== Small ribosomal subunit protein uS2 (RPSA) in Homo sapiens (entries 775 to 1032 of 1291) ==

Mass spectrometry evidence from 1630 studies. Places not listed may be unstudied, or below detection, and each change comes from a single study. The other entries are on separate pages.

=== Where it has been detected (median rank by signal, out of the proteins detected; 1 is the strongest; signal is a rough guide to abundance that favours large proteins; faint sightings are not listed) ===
amniotic fluid cells | no. 440 of 2200 (2 studies, 120 to 760)
inner limiting membrane | no. 250 of 670 (1 study)
olfactory mucosa | no. 550 of 3300 (1 study)
podocytes | no. 500 of 2700 (2 studies, 130 to 860)
KM12L4a cells | no. 720 of 5600 (1 study)
urothelial cells (Homo sapiens with BK polyomavirus) | no. 840 of 7500 (1 study)
perirhinal cortex | no. 690 of 4900 (1 study)
ocular surface | no. 390 of 1600 (1 study)
sensorimotor cortex | no. 560 of 3200 (1 study)
infrarenal aorta | no. 480 of 2300 (1 study)
metastatic pancreatic ductal adenocarcinoma tumor | no. 830 of 7000 (1 study)
occipital cortex | no. 610 of 3800 (1 study)
NB1 cells | no. 910 of 8300 (2 studies, 95 to 1700)
temporal lobe | no. 610 of 3800 (1 study)
BxPC-3 cells | no. 580 of 3300 (3 studies, 140 to 580)
medulla-derived Silk-Ovarioids | no. 240 of 580 (1 study)
thoracic aorta | no. 830 of 6800 (1 study)
SaOS-2 cells | no. 840 of 7000 (1 study)
liver spheroids | no. 620 of 3700 (2 studies, 470 to 770)
cortex-derived Silk-Ovarioids | no. 250 of 580 (1 study)
TIG-3 cells | no. 840 of 6700 (1 study)
amygdala | no. 430 of 1700 (1 study)
middle temporal gyrus | no. 590 of 3200 (1 study)
sputum | no. 390 of 1400 (2 studies, 360 to 420)
soleus muscle | no. 710 of 4700 (2 studies, 650 to 780)
urothelial cells | no. 910 of 7500 (1 study)
HFFF-TERT fibroblasts (Homo sapiens with Human betaherpesvirus 5) | no. 890 of 7000 (2 studies, 740 to 1000)
oocytes | no. 460 of 1900 (1 study)
hippocampus | no. 690 of 4100 (4 studies, 590 to 980)
metastatic tumor | no. 490 of 2100 (1 study)
lung fibroblasts on scaffold | no. 210 of 390 (1 study)
meninges | no. 570 of 2800 (2 studies, 510 to 640)
tumor | no. 880 of 6200 (1 study)
medulla oblongata | no. 610 of 2900 (1 study)
PEO1 cells | no. 890 of 6300 (1 study)
follicular fluid | no. 350 of 980 (1 study)
tear fluid | no. 550 of 2400 (7 studies, 240 to 860)
articular cartilage | no. 700 of 3800 (2 studies, 210 to 1200)
pancreatic cancer cells | no. 900 of 6300 (3 studies, 34 to 1000)
3D bone model | no. 660 of 3300 (1 study)
bile | no. 520 of 2000 (2 studies, 400 to 640)
right atrium | no. 840 of 5200 (2 studies, 570 to 1100)
white matter | no. 650 of 3100 (4 studies, 450 to 1200)
CHME3 cells | no. 740 of 3800 (1 study)
cervix | no. 260 of 460 (1 study)
motor cortex | no. 680 of 3000 (1 study)
brain parenchyma | no. 300 of 570 (1 study)
cerebellum | no. 760 of 3700 (5 studies, 460 to 1100)
PANC-1 and stellate cell co-culture | no. 580 of 2200 (1 study)
frontal cortex | no. 750 of 3700 (5 studies, 580 to 1000)
skeletal muscle fibers | no. 580 of 2200 (7 studies, 260 to 920)
vagina (microbial community with Homo sapiens) | no. 290 of 520 (1 study)
HFFF2 cells (Homo sapiens with Human betaherpesvirus 5) | no. 1000 of 6800 (1 study)
nasal secretions | no. 480 of 1400 (1 study)
cerebellar cortex | no. 440 of 1100 (2 studies, 83 to 800)
LM2 cells | no. 1100 of 7400 (1 study)
thrombus | no. 630 of 2300 (1 study)
parietal cortex | no. 800 of 3700 (1 study)
uterosacral ligament | no. 390 of 870 (1 study)
blood neutrophils | no. 820 of 3800 (9 studies, middle half 720 to 1100)
ileal surface epithelium | no. 430 of 1100 (1 study)
skeletal muscle | no. 620 of 2100 (16 studies, middle half 470 to 750)
renal proximal tubular epithelial cells (Homo sapiens with BK polyomavirus) | no. 1200 of 7500 (1 study)
olfactory bulb | no. 740 of 3000 (2 studies, 430 to 1000)
seminal vesicle | no. 570 of 1800 (1 study)
low-grade serous ovarian cancer cells | no. 790 of 3400 (1 study)
type 1 skeletal muscle fibers | no. 590 of 1900 (1 study)
cerebral arteries | no. 290 of 430 (1 study)
seminal plasma | no. 390 of 780 (1 study)
testis | no. 870 of 3900 (2 studies, 480 to 1300)
renal proximal tubular epithelial cells | no. 1200 of 7500 (1 study)
neutrophils | no. 770 of 2900 (5 studies, 500 to 970)
Ishikawa cells | no. 1200 of 6800 (1 study)
pleura | no. 1100 of 5500 (1 study)
leukocytes | no. 440 of 880 (1 study)
type 2 skeletal muscle fibers | no. 660 of 1900 (1 study)
midbrain organoids | no. 990 of 4400 (2 studies, 140 to 1800)
brainstem | no. 950 of 4000 (1 study)
sural nerve | no. 460 of 920 (1 study)
HFFF2 cells | no. 1300 of 6700 (1 study)
premotor cortex | no. 960 of 3700 (1 study)
carotid artery | no. 740 of 2200 (1 study)
outer foreskin | no. 390 of 600 (1 study)
NCM460 cells | no. 590 of 1300 (1 study)
temporal artery | no. 1100 of 4200 (1 study)
saliva | no. 500 of 900 (3 studies, 330 to 510)
inner foreskin | no. 410 of 580 (1 study)
lens | no. 530 of 980 (1 study)
intermediate monocytes | no. 1100 of 4100 (1 study)
HaCaT cells (Homo sapiens with Human alphaherpesvirus 1) | no. 1300 of 5800 (1 study)
outer annulus fibrosus | no. 680 of 1500 (1 study)
white blood cells | no. 820 of 2100 (2 studies, 290 to 1400)
sweat | no. 550 of 920 (2 studies, 540 to 550)
proximal tubular epithelial cells | no. 1400 of 6400 (1 study)
left atrial appendage | no. 890 of 2200 (1 study)
coronary artery | no. 590 of 880 (1 study)
nucleus pulposus | no. 580 of 830 (1 study)
muscle-tendon tissue | no. 1100 of 3000 (1 study)
embryoid bodies | no. 1700 of 7200 (1 study)
uterine fluid | no. 1000 of 2400 (1 study)
inner annulus fibrosus | no. 640 of 970 (1 study)
HLE-B3 cells | no. 1500 of 4600 (1 study)
blood | no. 1300 of 3400 (1 study)
occipital artery | no. 1500 of 4200 (1 study)
iPSC-derived cardioids | no. 1600 of 4600 (1 study)
appendix | no. 1100 of 2000 (1 study)
bronchoalveolar lavage fluid | no. 1400 of 3300 (2 studies, 1000 to 1800)
prefrontal cortex | no. 1000 of 1600 (3 studies, 710 to 2700)
mural thrombus | no. 1000 of 1700 (1 study)
AML blasts | no. 2000 of 5800 (2 studies, 110 to 3800)
platelets | no. 1600 of 3500 (5 studies, 760 to 2300)
dental plaque (microbial community with Homo sapiens) | no. 1400 of 2500 (1 study)
blood platelets | no. 1800 of 3700 (2 studies, 1500 to 2000)
dorsolateral prefrontal cortex | no. 1900 of 2800 (1 study)

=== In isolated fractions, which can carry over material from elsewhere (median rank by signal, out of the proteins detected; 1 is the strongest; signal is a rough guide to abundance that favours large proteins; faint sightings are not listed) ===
IMR-90 cells, insoluble fraction | no. 2 of 7300 (1 study)
HEK293F cells, sucrose cushion pellet | no. 5 of 2000 (1 study)
HEK293 cells, polysome fractions 9-10 | no. 8 of 2900 (1 study)
endothelial cells, extracellular vesicles | no. 12 of 1100 (1 study)
HEK293F cells, cytoplasm | no. 28 of 5700 (1 study)
mammary epithelial cells, ribosomes | no. 11 of 880 (1 study)
HEK293 cells, polysome fractions 11-20 | no. 18 of 2300 (1 study)
Huh7 cells, polysomes (Homo sapiens with Zika virus) | no. 13 of 960 (1 study)
Expi293F cells, ribosomes | no. 9 of 410 (1 study)
Huh7 cells, polysomes (Homo sapiens with Dengue virus) | no. 14 of 880 (1 study)
umbilical vein endothelial cells, mitochondria (Homo sapiens with Acinetobacter baumannii) | no. 24 of 2600 (1 study)
umbilical vein endothelial cells, mitochondria | no. 27 of 2900 (1 study)
AC16 cells, extracellular vesicles | no. 23 of 2000 (1 study)
16HBE14o- cells, extracellular vesicles | no. 16 of 830 (1 study)
rhabdomyosarcoma cells, membranes | no. 43 of 4500 (1 study)
foreskin fibroblasts, cytoplasm | no. 51 of 5900 (1 study)
MIA PaCa-2 cells, membranes | no. 34 of 2300 (1 study)
AGS cells, extracellular vesicles (Homo sapiens with Helicobacter pylori) | no. 32 of 1600 (1 study)
BLaER1 cells, chromatin | no. 57 of 4800 (1 study)
U2OS cells, microtubule-enriched residue | no. 45 of 2800 (1 study)
A549 cells, nucleus | no. 36 of 1500 (1 study)
HEK293 cells, extracellular vesicles | no. 26 of 770 (1 study)
HEK293F cells, cytosol | no. 55 of 2900 (1 study)
MIHA cells, extracellular vesicles | no. 44 of 1800 (1 study)
Huh7 cells, polysomes (Homo sapiens with Poliovirus) | no. 33 of 990 (1 study)
activated naive B cells, cytoplasm | no. 25 of 560 (1 study)
AGS cells, extracellular vesicles | no. 41 of 1400 (1 study)
HEK293F cells, microsomes | no. 65 of 3500 (1 study)
MHCCLM3 cells, extracellular vesicles | no. 43 of 1500 (1 study)
virions (Zaire ebolavirus with Homo sapiens) | no. 66 of 3300 (1 study)
Huh7 cells, polysomes | no. 36 of 990 (1 study)
HEK293 cells, soluble fraction | no. 77 of 4300 (1 study)
HEK293 cells, Sarkosyl-soluble fraction | no. 69 of 3300 (1 study)
KG-1a cells, SMA-resistant membranes | no. 62 of 2700 (1 study)
Expi293F cells, extracellular vesicles | no. 66 of 2900 (1 study)
MDA-MB-231 cells, cytosol | no. 82 of 4200 (1 study)
SHEP21N cells, membranes | no. 74 of 3200 (1 study)
THP-1 cells, culture medium | no. 60 of 2000 (1 study)
fibroblasts, ribosomes | no. 28 of 400 (1 study)
engineered vascular tissue, soluble extract | no. 130 of 8100 (1 study)
HEK293 cells, cytosol | no. 68 of 2200 (2 studies, 59 to 78)
C-33 A cells, cytoplasm | no. 72 of 2300 (1 study)
MCF7 cells, cytosol | no. 44 of 810 (1 study)
apoptotic bodies, extracellular vesicles | no. 77 of 2200 (1 study)
MHCC97L cells, extracellular vesicles | no. 63 of 1500 (1 study)
KE-37 cells, centrosomes | no. 98 of 3000 (1 study)
HIPEC cells, extracellular vesicles (Homo sapiens with Human betaherpesvirus 5) | no. 86 of 2300 (1 study)
LNCaP cells, extracellular vesicles | no. 120 of 3800 (1 study)
engineered vascular tissue, ECM-enriched extract (guanidine) | no. 170 of 7800 (1 study)
U937 cells, culture medium | no. 88 of 2100 (1 study)
Jurkat cells, SMA-resistant membranes | no. 77 of 1500 (1 study)
endothelial cells, soluble fraction | no. 46 of 530 (1 study)
liver, microsomes | no. 130 of 3800 (1 study)
HCT116 cells, cytoplasm | no. 120 of 3000 (2 studies, 79 to 160)
fibroblasts, organelles (Homo sapiens with Murine respirovirus) | no. 180 of 6700 (1 study)
SiHa cells, cytoplasm | no. 100 of 2200 (1 study)
HEK293 cells, nucleoplasm | no. 130 of 3700 (2 studies, 47 to 220)
HCT116 cells, extracellular vesicles | no. 94 of 1800 (1 study)
vascular smooth muscle cells, extracellular vesicles | no. 110 of 2300 (2 studies, 82 to 130)
MDS-L cells, nucleus | no. 110 of 2400 (1 study)
brain microvascular endothelial cells, culture medium | no. 94 of 1700 (1 study)
CD4+ T cells, extracellular vesicles | no. 74 of 1000 (1 study)
fibroblasts, organelles | no. 200 of 6700 (1 study)
induced pluripotent stem cells, culture medium | no. 96 of 1600 (1 study)
LoVo cells, extracellular vesicles | no. 110 of 2000 (1 study)
activated naive B cells, membranes | no. 42 of 290 (1 study)
HUVEC, extracellular matrix deposit | no. 100 of 1700 (1 study)
HEK293T cells, extracellular vesicles | no. 120 of 2300 (4 studies, 78 to 420)
retina, extracellular vesicles | no. 91 of 1300 (1 study)
COLO 205 cells, extracellular vesicles | no. 120 of 2100 (1 study)
PC-3 cells, extracellular vesicles | no. 160 of 3600 (1 study)
MDA-MB-231 cells, membranes | no. 180 of 4300 (1 study)
myoblasts, membranes | no. 150 of 3000 (1 study)
HEK293F cells, nucleus | no. 200 of 5100 (1 study)
pancreatic ductal adenocarcinoma cells, secretome | no. 160 of 3100 (1 study)
HEK293 cells, culture medium | no. 140 of 2500 (1 study)
fibroblasts, mitochondria-enriched membranes | no. 160 of 3100 (1 study)
HIPEC cells, extracellular vesicles | no. 140 of 2200 (1 study)
OMM2.5 cells, extracellular vesicles | no. 120 of 1600 (1 study)
breast adipose tissue, extracellular vesicles | no. 140 of 2300 (1 study)
virions (Human betaherpesvirus 5 with Homo sapiens) | no. 150 of 2300 (2 studies, 59 to 230)
MDA-MB-231 cells, sheddome supernatant | no. 140 of 2100 (1 study)
MCF-7 cells, extracellular vesicles | no. 140 of 2000 (4 studies, 44 to 290)
brain microvascular endothelial cells, extracellular vesicles | no. 130 of 1500 (3 studies, 91 to 130)
HCT116 cells, nucleus | no. 170 of 2700 (3 studies, 99 to 320)
fetal cortex cerebroids, cellular CHAPS-soluble fraction | no. 180 of 2700 (1 study)
Jurkat cells, extracellular vesicles | no. 190 of 3100 (2 studies, 130 to 250)
HEK293T cells, gel filtration complex fractions | no. 130 of 1500 (1 study)
pancreatic cancer stem cells, culture medium | no. 130 of 1400 (1 study)
COLO 205 cells, culture medium | no. 160 of 2200 (1 study)
U2OS cells, nucleus | no. 170 of 2300 (2 studies, 66 to 270)
NGP cells, plasma membrane | no. 260 of 5500 (1 study)
MDA-MB-231 cells, nucleus | no. 240 of 4600 (1 study)
HD-MB03 cells, nucleus | no. 160 of 2200 (1 study)
MEG-01 cells, secretome | no. 180 of 2300 (1 study)
pancreatic stellate cells, culture medium | no. 170 of 2100 (1 study)
HAP1 cells, mitochondria | no. 190 of 2700 (1 study)
U2OS cells, mitochondria-enriched membranes | no. 230 of 3900 (1 study)
CD138+ myeloma plasma cells, cell surface | no. 68 of 330 (1 study)
KU812 cells, RNA-binding proteome | no. 140 of 1400 (1 study)
LoVo cells, culture medium | no. 170 of 2100 (1 study)
P493-6 cells, membranes | no. 200 of 2700 (1 study)
primary NK cells, extracellular vesicles | no. 160 of 1700 (1 study)
Capan-2 cells, culture medium | no. 90 of 560 (1 study)
HT-29 cells, extracellular vesicles | no. 180 of 2300 (1 study)
HEK293T cells, FUS droplets | no. 190 of 2400 (1 study)
PC-3 cells, membranes | no. 260 of 4600 (1 study)
HT-29 cells, culture medium | no. 180 of 2200 (1 study)
kidney organoids, cellular fraction | no. 250 of 4100 (1 study)
HUVEC, culture medium | no. 220 of 3100 (1 study)
H69AR cells, membranes | no. 110 of 830 (1 study)
pancreatic cancer cells, culture medium | no. 150 of 1300 (1 study)
NBL-S cells, plasma membrane | no. 280 of 4800 (1 study)
HepG2 cells, mitochondria | no. 170 of 1700 (1 study)
K562 cells, lysosomes | no. 250 of 3700 (1 study)
cerebral cortex, microvessels | no. 320 of 6100 (1 study)
KBM-7 cells, chromatin | no. 230 of 3200 (1 study)
prostate cancer cells, culture medium | no. 250 of 3600 (2 studies, 140 to 350)
activated naive B cells, organelles | no. 90 of 470 (1 study)
BJ fibroblasts, protein aggregates | no. 160 of 1500 (1 study)
iPSC-derived astrocytes, extracellular vesicles | no. 250 of 3600 (1 study)
RPE1 cells, DNA-protein cross-links | no. 200 of 2200 (1 study)
naive pluripotent stem cells, chromatin | no. 320 of 5600 (1 study)
HNSCC cell lines, culture medium | no. 230 of 3000 (1 study)
IMR-90 cells, soluble fraction | no. 360 of 7100 (1 study)
iPSC-derived astrocytes, extracellular vesicles (Homo sapiens with JC polyomavirus) | no. 260 of 3600 (1 study)
HCT116 cells, culture medium | no. 210 of 2400 (2 studies, 140 to 280)
substantia nigra pars compacta, neuromelanin granules | no. 150 of 1200 (1 study)
CD8+ T cells, extracellular vesicles | no. 100 of 580 (1 study)
MCF7 cells, nucleus | no. 140 of 980 (1 study)
HCT116 cells, membranes | no. 240 of 3100 (2 studies, 140 to 340)
MDA-MB-231 cells, extracellular vesicles | no. 180 of 1800 (5 studies, 170 to 250)
trophectoderm stem cells, extracellular vesicles | no. 210 of 2300 (1 study)
NB-EBC1 cells, plasma membrane | no. 310 of 5000 (1 study)
pancreatic cancer cell lines, culture medium | no. 290 of 4100 (1 study)
breast fibroblasts, extracellular vesicles | no. 150 of 1100 (1 study)
LN-18 cells, culture medium | no. 100 of 510 (1 study)
lung, soluble fraction | no. 210 of 2300 (1 study)
retina, lysis buffer extract | no. 300 of 4400 (1 study)
kidney organoids, extracellular matrix | no. 270 of 3500 (1 study)
foreskin fibroblasts, nucleus | no. 300 of 4500 (1 study)
A431 cells, culture medium | no. 160 of 1100 (1 study)
H1975 cells, culture medium | no. 160 of 1200 (1 study)
HEK293 cells, chromatin | no. 310 of 4500 (1 study)